Vacuolar protein sorting-associated protein 29 (Vps29) in Rattus norvegicus [B2RZ78]

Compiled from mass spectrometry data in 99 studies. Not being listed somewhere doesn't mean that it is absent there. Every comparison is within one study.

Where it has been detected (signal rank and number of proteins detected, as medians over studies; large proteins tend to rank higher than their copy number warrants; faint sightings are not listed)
  cultured neuronal cells  rank 410 of 6300 (1 study)
  NR8383 cells  rank 510 of 6000 (1 study)
  medial prefrontal cortex  rank 460 of 4500 (1 study)
  bone marrow mesenchymal stromal cells  rank 780 of 7300 (1 study)
  INS-1 832/13 cells  rank 540 of 3200 (1 study)
  cerebral cortex  rank 610 of 3900 (1 study)
  nucleus accumbens  rank 830 of 5900 (2 studies, 470 to 1200)
  cortical neurons  rank 680 of 3300 (2 studies, 490 to 880)
  skin  rank 330 of 780 (1 study)
  thymus  rank 780 of 3800 (1 study)
  kidney tubules  rank 980 of 5900 (1 study)
  PC12 cells  rank 780 of 3600 (3 studies, 300 to 810)
  neocortex  rank 760 of 3300 (1 study)
  INS-1E cells  rank 1100 of 6300 (2 studies, 1000 to 1200)
  INS-1 cells  rank 1000 of 5000 (1 study)
  cerebellum molecular layer  rank 1000 of 5100 (1 study)
  left atrium  rank 1100 of 5600 (1 study)
  frontal cortex  rank 1100 of 5800 (2 studies, 660 to 1500)
  lateral septum  rank 890 of 3800 (1 study)
  RCS cells  rank 850 of 3400 (1 study)
  hippocampus  rank 960 of 4200 (10 studies, middle half 820 to 1200)
  trigeminal ganglion  rank 1000 of 4800 (1 study)
  right atrium  rank 1200 of 5700 (1 study)
  right ventricle  rank 1100 of 5300 (1 study)
  left ventricle  rank 1100 of 5400 (1 study)
  lung  rank 1100 of 5100 (3 studies, 1100 to 1300)
  glomerulus  rank 1300 of 6200 (1 study)
  medial amygdala  rank 1100 of 4500 (1 study)
  heart  rank 1100 of 4200 (9 studies, middle half 980 to 1200)
  submandibular gland  rank 1200 of 4700 (1 study)
  cerebellar white matter  rank 1200 of 4900 (1 study)
  ovary  rank 860 of 2400 (1 study)
  oligodendrocyte precursor cells  rank 1000 of 3400 (1 study)
  primitive heart tube  rank 1500 of 7100 (1 study)
  kidney  rank 1100 of 4000 (6 studies, 300 to 4400)
  brain  rank 1000 of 3200 (9 studies, middle half 770 to 1300)
  cardiomyocytes  rank 1100 of 3500 (4 studies, 810 to 1400)
  heart left ventricle  rank 1000 of 3300 (4 studies, 630 to 2000)
  spinal cord  rank 1400 of 5500 (4 studies, 850 to 3500)
  astrocytes  rank 1100 of 3700 (1 study)
  spinal dorsal horn  rank 780 of 1700 (1 study)
  liver  rank 1100 of 3300 (12 studies, middle half 900 to 1200)
  ependymal cells  rank 670 of 1100 (1 study)
  heart primordium  rank 1700 of 7200 (1 study)
  R28 cells  rank 1300 of 4200 (1 study)
  cardiac fibroblasts  rank 1100 of 2800 (1 study)
  primary hepatocytes  rank 980 of 2200 (1 study)
  cardiomyocyte-neuron co-culture  rank 1100 of 2500 (1 study)
  urine  rank 940 of 1900 (1 study)
  bronchoalveolar lavage fluid  rank 720 of 1100 (1 study)
  prostate  rank 1500 of 3900 (1 study)
  visual cortex  rank 1100 of 1900 (1 study)
  testis  rank 1400 of 3000 (4 studies, 1100 to 1500)
  heart ventricle  rank 1200 of 2100 (1 study)
  colon  rank 1100 of 1800 (1 study)
  spleen  rank 1400 of 2600 (1 study)
  cochlea  rank 1200 of 2000 (1 study)
  skeletal muscle  rank 1700 of 3400 (1 study)
  spermatids  rank 2000 of 4200 (1 study)
  atrial cardiomyocytes  rank 2000 of 4400 (1 study)
  neurointermediate lobe of pituitary  rank 2700 of 7400 (2 studies, 2500 to 2900)
  spermatocytes  rank 2100 of 4300 (1 study)
  Sertoli cells  rank 2400 of 4400 (1 study)

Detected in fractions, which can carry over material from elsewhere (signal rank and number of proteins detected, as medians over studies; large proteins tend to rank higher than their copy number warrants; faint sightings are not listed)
  PC12 cells, culture medium  rank 440 of 1900 (1 study)
  INS-1E cells, membranes  rank 1000 of 9300 (1 study)
  cultured neuronal cells, culture medium  rank 590 of 2900 (1 study)
  brain, synaptic vesicles  rank 880 of 3200 (1 study)
  liver, microsomes  rank 1200 of 5400 (1 study)
  frontal cortex, synaptosomes  rank 1500 of 6700 (1 study)
  INS-1E cells, cytoplasm  rank 1800 of 6800 (1 study)
  INS-1E cells, nucleus  rank 2400 of 9300 (1 study)

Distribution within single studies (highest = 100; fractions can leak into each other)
  brain 100, kidney 94, liver 69, lung 69, down to skeletal muscle 27
  kidney 100, lung 93, testis 74, skeletal muscle 49
  fractions of INS-1E cells: membranes 100, whole 81, cytoplasm 50, nucleus 38

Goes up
  3 days of differentiation vs undifferentiated myoblasts, in membrane-enriched fraction of rat L6 myoblast cell line differentiated into myotubes: 1.5x (n=3)
  7-day myotubes vs undifferentiated myoblasts, in membrane-enriched fraction of rat L6 myoblast cell line differentiated into myotubes: 1.9x (n=3)

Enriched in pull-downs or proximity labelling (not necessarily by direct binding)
  AKAP2 immunoprecipitation vs control IgG, in anti-AKAP2 immunoprecipitations from primary rat cardiac fibroblasts: quantified only in AKAP2 IP (n=3)

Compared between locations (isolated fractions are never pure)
  synaptic vesicle fraction vs synaptosome fraction, in Rattus norvegicus brain: 5.3x lower (n=3)
  brain vs liver, in Rattus norvegicus: 1.6x higher (n=3)
  cytoplasm vs total lysate, in Rattus norvegicus INS-1E cells: 2.1x lower (n=3)
  nucleus vs total lysate, in Rattus norvegicus INS-1E cells: 2.3x lower (n=3)
  kidney vs liver, in Rattus norvegicus: 1.6x higher (n=3)
  skeletal muscle vs liver, both fresh frozen, in Rattus norvegicus: 2.5x lower (n=4)
  leg muscle vs kidney, in Rattus norvegicus: 1.8x lower (n=4)